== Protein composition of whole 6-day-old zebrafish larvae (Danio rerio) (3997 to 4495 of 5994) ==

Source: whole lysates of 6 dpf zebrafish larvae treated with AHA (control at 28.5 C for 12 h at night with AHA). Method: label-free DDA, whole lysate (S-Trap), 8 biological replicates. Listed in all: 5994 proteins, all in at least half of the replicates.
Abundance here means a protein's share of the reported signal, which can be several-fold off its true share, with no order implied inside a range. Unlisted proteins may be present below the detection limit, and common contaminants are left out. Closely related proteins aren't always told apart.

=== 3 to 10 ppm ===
- SH3 domain-containing protein (A0A0G2KKE8)
- Tryptophanyl-tRNA synthetase (A0A0G2KLM5)
- PALP domain-containing protein (A0A0G2KPX8)
- Dystonin (A0A0G2KQI8)
- Dynamin-type G domain-containing protein (A0A2R8PX39)
- Acetoacetyl-CoA synthetase (aacs)
- Alanyl-tRNA editing protein Aarsd1 (aarsd1)
- ATP-binding cassette, sub-family F (GCN20), member 2a (abcf2)
- Lysophosphatidylserine lipase ABHD12 (abhd12)
- Abhydrolase domain-containing 17A, depalmitoylase b (abhd17ab)
- Abhydrolase domain-containing 17B, depalmitoylase (abhd17b)
- Amine oxidase (abp1)
- Acetyl-CoA carboxylase (acc)
- Acyl-CoA thioesterase 7 (acot7)
- Acyl-coenzyme A oxidase (acox3)
- Actin-related protein 2-B (actr2b)
- Disintegrin and metalloproteinase domain-containing protein 10 (adam10b)
- ADAM metallopeptidase domain 22 (adam22)
- Adipose-secreted signaling protein (adisspb)
- Anion exchange protein (ae1)
- Mitochondrial inner membrane m-AAA protease component AFG3L1 (afg3l1)
- Acylglycerol kinase, mitochondrial (agk)
- Angiotensin II receptor-associated protein (agtrap)
- A kinase (PRKA) anchor protein 1b (akap1)
- AKT-interacting protein (aktip)
- CD166 antigen homolog A (alcama)
- Aldehyde dehydrogenase (aldh3a2a)
- N-acetylglucosamine-6-phosphate deacetylase (amdhd2)
- Ankyrin repeat domain 28b (ankrd28b)
- Annexin (anxa5a)
- Adaptor-related protein complex 1 subunit mu 3 (ap1m3)
- Adaptor-related protein complex 3 subunit sigma 2 (ap3s2)
- Acyl-peptide hydrolase (apeh)
- Methylthioribulose-1-phosphate dehydratase (apip)
- ADP-ribosylation factor-like 2 (arl2)
- Arylsulfatase A (arsa)
- Isoaspartyl peptidase/L-asparaginase (asrgl1)
- BRISC and BRCA1-A complex member 2 (babam2)
- Brain-specific angiogenesis inhibitor 1-associated protein 2 (baiap2a)
- BCL2-like 13 (bcl2l13)
- Beta-carotene oxygenase 2a (bco2a)
- BMS1 ribosome biogenesis factor (bms1l)
- Bassoon (presynaptic cytomatrix protein) b (bsnb)
- Bystin-like (bysl)
- Complement component 6 (c6)
- Calcium channel, voltage-dependent, gamma subunit 6b (cacng6b)
- Calcyclin-binding protein (cacybp)
- Calcium/calmodulin-dependent protein kinase 1Da (camk1da)
- Golgi membrane protein 2 (casc4)
- Caspase 6, apoptosis-related cysteine peptidase a (casp6a)
- Catalase (cat)
- Caveolin (cav2)
- Apoptosis-antagonizing transcription factor (cb109)
- Protein-serine/threonine kinase (cb233)
- Ciliary neurotrophic factor receptor (cb549)
- Polysaccharide biosynthesis domain-containing 1 (cb679)
- SH3-domain GRB2-like 1b (cb831)
- Guanine nucleotide-binding protein (G protein), alpha-inhibiting activity polypeptide a (cb874)
- Coiled-coil domain-containing protein 22 (ccdc22)
- Cyclin-K (ccnk)
- CDK5 regulatory subunit-associated protein 3 (cdk5rap3)
- Phosphatidate cytidylyltransferase (cds1)
- Centrin, EF-hand protein, 2 (cetn2)
- Cilia- and flagella-associated protein 20 (cfap20)
- Mitochondrial coenzyme A transporter SLC25A42 (CH1073-382C16.1)
- Pyridine nucleotide-disulphide oxidoreductase domain 2 (CH73-123I13.4)
- LUC7 domain-containing protein (CH73-131E21.2)
- Chondroadherin (chad)
- Chromodomain-helicase-DNA-binding protein 1-like (chd1l)
- Chimerin (Chimaerin) 1 (chimaerin)
- Cysteine and histidine-rich domain (CHORD)-containing 1b (chordc1b)
- Protein MAK16 homolog (chunp6925)
- Clavesin-2 (clvs2)
- Protein CMSS1 (cmss1)
- Cardiomyopathy associated 5 like (cmya5l)
- CCR4-NOT transcription complex, subunit 3a (cnot3)
- Protein canopy 4 (cnpy4)
- Coenzyme Q-binding protein COQ10 homolog B, mitochondrial (coq10b)
- Ubiquinone biosynthesis O-methyltransferase, mitochondrial (coq3)
- 2-methoxy-6-polyprenyl-1,4-benzoquinol methylase, mitochondrial (coq5)
- Cytochrome c oxidase assembly factor COX14 (cox14)
- Cleavage and polyadenylation-specific factor 3-like protein (cpsf3l)
- Carnitine O-octanoyltransferase (crot)
- Uncharacterized protein (crybg2)
- Non-specific serine/threonine protein kinase (csnk1g1)
- Protein-serine/threonine phosphatase (ctdsp1)
- Protein-serine/threonine phosphatase (ctdsplb)
- Cathepsin S, ortholog 2, tandem duplicate 2 (ctss2.2)
- Copper homeostasis protein cutC homolog (cutc)
- Cytochrome P450, family 2, subfamily AE, polypeptide 1 (cyp2ae1)
- Cytochrome P450, family 2, subfamily N, polypeptide 13 (cyp2n13)
- Cytochrome P450, family 2, subfamily Y, polypeptide 3 (cyp2y3)
- DDB1- and CUL4-associated factor 13 (dcaf13)
- Doublecortin-like kinase 2b (dclk2b)
- Dynactin subunit 1 (dctn1b)
- DCN1-like protein (dcun1d2a)
- RNA helicase (ddx47)
- RNA helicase (ddx52)
- Desumoylating isopeptidase 1b (desi1b)
- Desmin b (desmb)
- Deafness, autosomal dominant 5 (dfna5)
- dhrs12la
- Diaphanous-related formin 2 (diaph2)
- Disco-interacting protein 2 homolog Ca (dip2ca)
- Discs large homolog 1-like protein (dlg1l)
- DNA methyltransferase 1-associated protein 1 (dmap1)
- Deoxyribonuclease (dnase1l4.2)
- Dedicator of cytokinesis 3 (dock3)
- Dedicator of cytokinesis 8 (dock8)
- Dpy-19-like C-mannosyltransferase 3 (dpy19l3)
- D-aminoacyl-tRNA deacylase 1 (dtd1)
- tRNA-dihydrouridine(47) synthase (dus3l)
- Dynein, cytoplasmic 1, intermediate chain 2b (dync1i2b)
- Elongation factor 1-alpha (eef1a1l2)
- EGF-containing fibulin extracellular matrix protein 2a (efemp2a)
- Eukaryotic translation initiation factor 4, gamma 2b (eif4g2b)
- Elastase 3-like (ela2al)
- Elastase 2-like (ela2l)
- EMAP-like 1 (eml1)
- BRCA2-interacting transcriptional repressor EMSY (emsy)
- E1A-binding protein p400 (ep400)
- Epidermal growth factor receptor pathway substrate 15 (eps15)
- Endoplasmic reticulum oxidoreductase 1 beta (ero1b)
- Exocyst complex component 8 (exoc8)
- Ribosomal RNA-processing protein 40 (exosc3)
- Exosome component 7 (exosc7)
- Coagulation factor III (f3a)
- La ribonucleoprotein domain family member 7 (fa10g04)
- Antifreeze protein type IV (fa18f02)
- Fatty acid amide hydrolase (faah)
- Fatty-acid amide hydrolase 2-A (faah2a)
- Family with sequence similarity 114 member A2 (fam114a2)
- Family with sequence similarity 49 member A (fam49ab)
- Family with sequence similarity 49 member Ba (fam49b)
- Protein FAM50A (fam50a)
- Family with sequence similarity 98 member B (fam98b)
- FERM, RhoGEF (ARHGEF) and pleckstrin domain protein 1 (chondrocyte-derived) (farp1)
- U3 small nucleolar ribonucleoprotein protein MPP10 (fb98b07)
- Ube2h protein (fc07a05)
- Oxidation resistance 1b (fc07g10)
- Leucine-rich repeat-containing 8 VRAC subunit C (fc22f12)
- GPALPP motifs-containing protein 1 (fc50h08)
- Tuftelin-interacting protein 11 (fd15a02)
- ESF1, nucleolar pre-rRNA-processing protein, homolog (S. cerevisiae) (fe06g12)
- Flap endonuclease 1 (fen1)
- Receptor protein-tyrosine kinase (fi18g12)
- FLII actin-remodeling protein (flii)
- Formin-like 2b (fmnl2b)
- Fibronectin (fn1a)
- Forkhead box protein K2 (foxk2b)
- FERM domain-containing protein 5 (frmd5a)
- Aldose 1-epimerase (galm)
- Non-lysosomal glucosylceramidase (gba2)
- Golgi brefeldin A-resistant guanine nucleotide exchange factor 1 (gbf1)
- Glycerophosphodiester phosphodiesterase domain containing 3 (gdpd3)
- Beta-galactosidase (glb1)
- Glomulin, FKBP-associated protein a (glmnl)
- Glycine receptor subunit alphaZ1 (glra1)
- Facilitated glucose transporter 1 (glut1)
- Guanine nucleotide-binding protein subunit gamma (gng12)
- Golgi membrane protein 1 (golm1)
- Glypican-1 (gpc1b)
- G protein-coupled receptor kinase (GRK1B)
- GST class-pi (gstp2)
- Transcription initiation factor IIA subunit 2 (gtf2a2)
- Very-long-chain (3R)-3-hydroxyacyl-CoA dehydratase (hacd2)
- Histone deacetylase (hdac5)
- Beta-N-acetylhexosaminidase (hexb)
- Protein HGH1 homolog (hgh1)
- Calponin (hm:zehn1486)
- Hydroxymethylbilane synthase (hmbs)
- Homer scaffold protein 2 (homer2)
- Protein tyrosine phosphatase receptor type N2 (IA-2[b])
- Uncharacterized protein LOC445063 (id:ibd3446)
- Nucleolar complex protein 2 homolog (id:ibd5110)
- Immunoglobulin superfamily, member 8 (igsf8)
- PCI domain-containing protein 2 (ik:tdsubc_1e10)
- Replication protein A2 (ik:tdsubc_2g1)
- ATP synthase mitochondrial F1 complex assembly factor 2 (im:6893748)
- Complex I-ESSS (im:6897973)
- Mitochondrial ribosomal protein L2 (im:6908224)
- Carboxypeptidase N subunit 2 precursor (im:7138819)
- RAB24, member RAS oncogene family (im:7142760)
- Lysophosphatidylcholine acyltransferase 3 (im:7145298)
- Aminopeptidase (im:7152184)
- LEM domain-containing 3 (im:7158446)
- Integrator complex subunit 3 (ints3)
- Interferon regulatory factor 2-binding protein-like (irf2bpl)
- Iron-sulfur cluster assembly 1 homolog, mitochondrial (isca1)
- Integrin alpha FG-GAP repeat-containing 1 (itfg1)
- Inter-alpha-trypsin inhibitor heavy chain family member 6 (itih6)
- Intersectin 2a (itsn2a)
- Mitogen-activated protein kinase (JNK)
- Kelch-like protein 40b (klhl40b)
- Ragulator complex protein LAMTOR2 (lamtor2)
- La ribonucleoprotein 1, translational regulator (larp1)
- Leucyl-tRNA synthetase (lars2)
- Leucine-rich glioma-inactivated protein 1 (lgi1a)
- Phospholysine phosphohistidine inorganic pyrophosphate phosphatase (lhpp)
- LIM domain-containing protein (lims1)
- Protein LLP homolog (llph)
- Cyclin and CBS domain divalent metal cation transport mediator 4b (LOC100150651)
- Ubiquitin-conjugating enzyme E2A (RAD6 homolog) (LOC101342851)
- Small monomeric GTPase (LOC107566919)
- Vacuolar protein sorting-associated protein 28 homolog (LOC107591969)
- MOB family member 4, phocein (LOC107659896)
- PDZ domain-containing protein (LOC795051)
- Lysophosphatidylglycerol acyltransferase 1 (lpgat1)
- Leucine-rich repeat-containing protein 40 (lrrc40)
- V-maf avian musculoaponeurotic fibrosarcoma oncogene homolog K (mafk)
- Alpha-mannosidase (man2c1)
- Map1lc3b protein (MAP1-LC3B)
- Microtubule-associated protein 1Ab (map1ab)
- Microtubule-associated protein 1Sb (map1sb)
- Cohesin loading complex subunit SCC4 homolog (mau2)
- DNA helicase (MCM3z)
- Mediator complex subunit 23 (med23)
- Methyltransferase-like 17 (mettl17)
- N(6)-adenosine-methyltransferase subunit METTL3 (mettl3)
- O-GlcNAcase (mgea5)
- MIA SH3 domain-containing (mia)
- Protein MIX23 (mix23)
- Protein MON2 homolog (mon2)
- Large ribosomal subunit protein uL10m (mrpl10)
- Large ribosomal subunit protein uL15m (mrpl15)
- Mitochondrial ribosomal protein L21 (mrpl21)
- 39S ribosomal protein L28, mitochondrial (mrpl28)
- 39S ribosomal protein L41, mitochondrial (mrpl41)
- 39S ribosomal protein L52, mitochondrial (mrpl52)
- 28S ribosomal protein S35, mitochondrial (mrps35)
- Myosin, heavy chain 6, cardiac muscle, alpha (myh6)
- myo7ba
- Myotilin (myot)
- Cathepsin D (napsa)
- Cytosolic Fe-S cluster assembly factor narfl (narfl)
- NBAS subunit of NRZ tethering complex (nbas)
- Cytoplasmic protein (nck1b)
- Nucleoporin NDC1 (ndc1)
- Protein NDRG3 (NDRG3)
- E3 ubiquitin-protein ligase (nedd4a)
- HECT-type E3 ubiquitin transferase (nedd4l)
- Negative elongation factor complex member A (nelfa)
- Negative elongation factor complex member C/D (nelfcd)
- Nexilin (F actin-binding protein) (nexn)
- Protein NipSnap homolog 1 (nipsnap1)
- Neuropilin (np-1)
- 5'-nucleotidase (nt5c3a)
- 5'-nucleotidase domain-containing 3 (nt5dc3)
- N-terminal Xaa-Pro-Lys N-methyltransferase 1 (NTM1A)
- Nucleoside-triphosphatase, cancer-related (ntpcr)
- Nuclear casein kinase and cyclin-dependent kinase substrate 1b (nucks1b)
- Nucleoporin 37 (nup37)
- Nucleoporin 88 (nup88)
- Nuclear protein 1b (nupr1b)
- Oxysterol-binding protein (osbpl2a)
- Orthodenticle homolog 5 (otx5)
- Phosphofurin acidic cluster sorting protein 1a (pacs1a)
- p21-activated protein kinase-interacting protein 1-like (pak1ip1)
- Phenazine biosynthesis-like protein domain-containing (pbld)
- Phenazine biosynthesis-like protein domain-containing 2 (pbld2)
- Protocadherin 2 gamma 17 (pcdh2g17)
- mRNA (2'-O-methyladenosine-N(6)-)-methyltransferase (pcif1)
- Neuroendocrine convertase 1 (pcsk1)
- Protein-serine/threonine kinase (pdk1)
- 6-phosphofructo-2-kinase (pfkfb4b)
- Geranylgeranyl transferase type I subunit beta (pggt1b)
- Phosphatidylinositol glycan anchor biosynthesis, class S (pigs)
- PI-PLC X domain-containing protein 3 (plcxd3)
- Plexin A2 (plxna2)
- Purine nucleoside phosphorylase (pnp5b)
- DNA-directed RNA polymerase II subunit 2d (polr2d)
- Protoporphyrinogen oxidase (ppox)
- Serine/threonine protein phosphatase 2A regulatory subunit (ppp2r5c)
- Palmitoyl-protein thioesterase 2 (ppt2b)
- Protein kinase, cAMP-dependent, regulatory, type I, alpha (tissue-specific extinguisher 1) b (prkar1ab)
- Prion protein,-related sequence 3 (prnprs3)
- Proline dehydrogenase (prodha)
- Proline dehydrogenase (prodhb)
- Prominin-1-A (prom1a)
- Pre-mRNA-splicing factor 38A (prpf38a)
- Protein PRRC1 (prrc1)
- Serine protease 59, tandem duplicate 1 (prss59.1)
- Pleckstrin and Sec7 domain-containing 3,-like (psd3l)
- 15-oxoprostaglandin 13-reductase (ptgr2)
- Purine-rich element-binding protein G (purg)
- Purpurin (purpurin)
- Quinoid dihydropteridine reductase b1 (qdprb.1)
- Ras-related protein Rab (rab38b)
- RAB3B, member RAS oncogene family (rab3b)
- Ras-related protein Rab-4A (rab4a)
- Rabaptin, RAB GTPase-binding effector protein 1 (rabep1)
- RAB GTPase-activating protein 1 (rabgap1)
- Geranylgeranyl transferase type-2 subunit alpha (rabggta)
- Small monomeric GTPase (ralbb)
- Small monomeric GTPase (rap1a)
- RNA-binding motif, single stranded-interacting protein 1a (rbms1a)
- Retinol-binding protein 1a, cellular (rbp5)
- RNA-binding protein, mRNA-processing factor 2a (rbpms2a)
- Retinol dehydrogenase 12 (rdh12)
- Retinol dehydrogenase 14b (rdh14b)
- Replication factor C (activator 1) 2 (rfc2)
- Rh-associated glycoprotein (rhag)
- E3 ubiquitin protein ligase (rnf40)
- Ro60, Y RNA-binding protein (ro60)
- Retinal outer segment membrane protein 1b (rom1b)
- Replication protein A 70 kDa DNA-binding subunit (rpa1)
- Receptor-type tyrosine-protein phosphatase alpha (RPTP[a])
- Ras-related GTP-binding protein (rraga)
- RRP15-like protein (rrp15)
- Replication termination factor 2 (rtf2)
- Retinoic acid receptor RXR-beta-A (rxrba)
- Ryanodine receptor 1 (ryr1a)
- Protein S100 (S100A1)
- S100 calcium-binding protein W (s100w)
- NAD(+) hydrolase SARM1 (sarm1)
- Suppressor of cancer cell invasion (scai)
- Secretory carrier-associated membrane protein (scamp4)
- Sec1 family domain-containing 2 (scfd2)
- Sodium channel protein (scn8aa)
- SEC24 homolog B, COPII coat complex component (sec24b)
- Translocation protein SEC62 (sec62)
- Thioredoxin reductase-like selenoprotein T1a (selenot1a)
- Protein-histidine N-methyltransferase (setd3)
- Histone-lysine N-methyltransferase SETD7 (setd7)
- Sideroflexin-4 (sfxn4)
- Endophilin-B1 (sh3glb1a)
- SH3-domain kinase-binding protein 1 (sh3kbp1)
- Msx2-interacting protein (si:ch1073-335m2.2)
- Uncharacterized protein LOC100002541 precursor (si:ch211-125e6.7)
- Essential MCU regulator, mitochondrial (si:ch211-133l11.4)
- non-specific serine/threonine protein kinase (si:ch211-133n4.5)
- Gamma-aminobutyric acid type A receptor subunit gamma2 (si:ch211-145n14.1)
- Kinesin-like protein (si:ch211-157c24.3)
- si:ch211-160o17.2
- Si:ch211-202f3.3 (si:ch211-202f3.3)
- Novel protein (si:ch211-244b2.1)
- Si:ch211-266o15.1 (si:ch211-266o15.1)
- Syntaxin-binding protein 5a (tomosyn) (si:ch211-279m15.2)
- Carboxylic ester hydrolase (si:ch211-71n6.4)
- SEC14-like lipid-binding 8 (si:ch211-89f7.1)
- si:ch73-329n5.6
- Si:ch73-347e22.8 (si:ch73-347e22.8)
- Cotranscriptional regulator FAM172A homolog (si:dkey-172f14.1)
- Si:dkey-183i3.5 (si:dkey-183i3.5)
- Si:dkey-191m6.4 (si:dkey-191m6.4)
- Interferon-related developmental regulator 1 (si:dkey-192l17.2)
- Sorting nexin (si:dkey-193c22.4)
- PPFIA-binding protein 1a (si:dkey-207j16.2)
- Si:dkey-228a15.1 (si:dkey-228a15.1)
- Phosphoglucomutase 5 (si:dkey-91m11.4)
- Si:dkeyp-121d4.3 (si:dkeyp-121d4.3)
- Transcription factor-like 1 (si:dkeyp-24a7.1)
- Non-specific serine/threonine protein kinase (si:dkeyp-50f7.6)
- Dual-specificity phosphatase 23a (si:dkeyp-95d10.1)
- Lactase-like b (si:rp71-14b1.1)
- Glycerophosphocholine phosphodiesterase 1 (si:rp71-81o21.1)
- Amino acid transporter (slc1a6)
- Solute carrier family 25 member 21 (slc25a21)
- Solute carrier family 27 member 1a (slc27a1a)
- Solute carrier family 29 member 1a (slc29a1)
- Solute carrier family 36 member 1 (slc36a1)
- Solute carrier family 38 member 3b (slc38a3b)
- Anion exchange protein (slc4a5a)
- Anion exchange protein (slc4a8)
- Transporter (slc6a13)
- Transporter (slc6a17)
- Ncx4a (slc8a4a)
- Small ArfGAP 1 (smap1)
- SWI/SNF-related matrix-associated actin-dependent regulator of chromatin subfamily B member 1-A (smarcb1a)
- Structural maintenance of chromosomes protein (SMC2L1)
- Sphingomyelin phosphodiesterase 4 (smpd4)
- Vacuolar-sorting protein SNF8 (snf8)
- U4/U6.U5 small nuclear ribonucleoprotein 27 kDa protein (snrnp27)
- Sorting nexin (snx9l)
- Heme-binding protein soul4 (soul4)
- Serine peptidase inhibitor, Kunitz type 1 b (spint1b)
- Serine palmitoyltransferase, long chain base subunit 1 (sptlc1)
- SRSF protein kinase 1b (srpk1b)
- Striatin, calmodulin-binding protein (strn)
- Syntaxin 7-like (stx7l)
- SURP and G patch domain-containing 1 (sugp1)
- Sulfotransferase (sult3st5)
- Kynurenine aminotransferase 1 (surf6)
- Synaptic Ras GTPase-activating protein 1a (syngap1a)
- Synaptophysin-like 1 (sypl1)
- Tubulin folding cofactor D (tbcd)
- Transducin beta-like 3 (tbl3)
- Upstream-binding transcription factor,-like (Tcfubf)
- V-type proton ATPase subunit a (tcirg1b)
- Transcription factor CP2 (tfcp2)
- Uncharacterized protein LOC322379 precursor (tfpil)
- Transglutaminase 1, K polypeptide (tgm1)
- Transglutaminase 1-like 3 (tgm1l3)
- Tight junction protein 1b (tjp1b)
- ATP-dependent dihydroxyacetone kinase (tkfc)
- Toll-like receptor 4b, duplicate a (tlr4ba)
- Transmembrane 7 superfamily member 2 (tm7sf2)
- Transmembrane p24-trafficking protein 5 (tmed5)
- C2cd2-like (tmem24)
- Thioredoxin-related transmembrane protein 2-B (tmx2b)
- Thioredoxin-related transmembrane protein 3b (tmx3b)
- Translocase of outer mitochondrial membrane 20 (tomm20a)
- TOX high mobility group box family member 4 b (tox4b)
- Tryptophan 5-monooxygenase (tph1b)
- tRNA methyltransferase 1 (trmt1)
- Transient receptor potential cation channel, subfamily M, member 4a (trpm4a)
- Pre-rRNA-processing protein TSR2 homolog (tsr2)
- EARP-interacting protein homolog (tssc1)
- GDP-4-keto-6-deoxy-D-mannose-3,5-epimerase-4-reductase (tsta3)
- Trafficking protein particle complex 12 (ttc15)
- Thioredoxin-related transmembrane protein 1 (txndc)
- Ubiquitin-conjugating enzyme E2E 3 (UBC4/5 homolog, yeast) (UbcD2)
- E2 ubiquitin-conjugating enzyme (ube2ka)
- UDP glucuronosyltransferase 5 family, polypeptide B2 (ugt5b2)
- Unc-13 homolog A (C. elegans) (unc13a)
- Proprotein convertase subtilisin/kexin type 1 inhibitor,-like (uo:ion003)
- Uracil phosphoribosyltransferase homolog (uprt)
- U3 small nucleolar RNA-associated protein 15 homolog (utp15)
- UTP6 small subunit processome component (utp6)
- Vang-like protein 2 (vangl2)
- Vacuolar protein sorting-associated protein 16 homolog (vps16)
- VPS35 endosomal protein-sorting factor-like (vps35l)
- WASP-like actin nucleation-promoting factor b (waslb)
- WD repeat domain 46 (wdr46)
- WD repeat-containing protein 91 (wdr91)
- Small monomeric GTPase (wu:fa04e08)
- Cytochrome P450, family 20, subfamily A, polypeptide 1 (wu:fa10c06)
- Mitochondrial ribosomal protein S23 (wu:fa18c12)
- Uncharacterized protein KIAA1143 homolog (wu:fa20b03)
- Zinc finger Ran-binding domain-containing protein 2 (wu:fa96h03)
- Derlin (wu:fb09d07)
- Aldedh domain-containing protein (wu:fb14d09)
- N-acetylneuraminate lyase (wu:fb53b06)
- Carboxypeptidase B1 (tissue) (wu:fb60d07)
- Phosphatidylinositol 3-kinase 85 kDa regulatory subunit alpha (wu:fb65b05)
- High mobility group nucleosomal-binding domain 7 (wu:fb74a08)
- General transcription factor IIH subunit (wu:fb93b01)
- HBS1-like protein (wu:fc23c07)
- Motile sperm domain-containing 2 (wu:fc33h03)
- Stromal cell-derived factor 2-like 1 (wu:fc55b04)
- Forkhead box J3 (wu:fd99b01)
- Poly(A)-specific ribonuclease (wu:fe49a05)
- Peptidyl-prolyl cis-trans isomerase (wu:fi40d03)
- SET-binding factor 1 (wu:fj45d12)
- Nucleoside-diphosphate kinase (wu:fj63a06)
- X-linked inhibitor of apoptosis (xiap)
- Zinc finger CCCH domain-containing protein 14 (zc3h14)
- TATA element modulatory factor 1 (zgc:100899)
- Calcium-activated nucleotidase 1b (zgc:101021)
- Dehydrogenase/reductase (SDR family) member 13a, tandem duplicate 2 (zgc:101565)
- Thiamine pyrophosphokinase (zgc:101685)
- WD repeat and FYVE domain-containing 1 (zgc:101764)
- zgc:101810
- Tetraspanin (zgc:103425)
- Myosin, light chain 9a, regulatory (zgc:103467)
- Signal transducing adaptor molecule (SH3 domain and ITAM motif) 2 (zgc:103628)
- Haloacid dehalogenase-like hydrolase domain-containing protein 2 (zgc:110332)
- Pyrroline-5-carboxylate reductase (zgc:110655)
- Polypeptide N-acetylgalactosaminyltransferase (zgc:112011)
- Nucleophosmin/nucleoplasmin, 3 (zgc:113084)
- Adenylyl cyclase-associated protein (zgc:113089)
- RNA-binding motif protein 24b (zgc:136803)
- Zgc:136872 (zgc:136872)
- Transitional endoplasmic reticulum ATPase (zgc:136908)
- zgc:152904
- Dipeptidase (zgc:153024)
- Dehydrogenase/reductase (SDR family) member 11a (zgc:153028)
- Protein TSSC4 (zgc:153225)
- RAB9A, member RAS oncogene family (zgc:153391)
- zgc:153704
- Solute carrier family 27 member 1b (zgc:153860)
- Oxysterol-binding protein (zgc:154069)
- ATPase phospholipid-transporting 8A1 (zgc:154074)
- Solute carrier family 22 member 7a (zgc:162334)
- Ubiquitin-specific peptidase 47 (zgc:165650)
- Paraoxonase (zgc:174637)
- Adipocyte plasma membrane-associated protein (zgc:194209)
- Lipase maturation factor (zgc:194766)
- Transportin 3 (zgc:55409)
- Serine/threonine kinase 38a (zgc:55572)
- Chitinase (zgc:55941)
- IMP U3 small nucleolar ribonucleoprotein 3 (zgc:56526)
- Mitotic arrest deficient 1-like 1 (zgc:56571)
- RAB42, member RAS oncogene family a (zgc:73061)
- Protein-L-isoaspartate O-methyltransferase (zgc:73268)
- UPF0461 protein C5orf24 homolog (zgc:77058)
- 3-phosphoinositide-dependent protein kinase 1 (zgc:77318)
- Haloacid dehalogenase-like hydrolase domain-containing 5 (zgc:77375)
- Protein kinase C and casein kinase substrate in neurons 2 (zgc:77519)
- Peptidylprolyl isomerase (zgc:77672)
- Myozenin 2b (zgc:77703)
- Purine nucleoside phosphorylase (zgc:77825)
- Uncharacterized protein isoform X1 (zgc:85932)
- RAB1B, member RAS oncogene family b (zgc:86773)
- cAMP-dependent protein kinase (zgc:91856)
- Claudin (zgc:91878)
- Cleavage and polyadenylation specificity factor subunit 2 (zgc:92484)
- WD repeat domain phosphoinositide-interacting protein 2 (zgc:92576)
- Zinc finger protein 839 (znf839)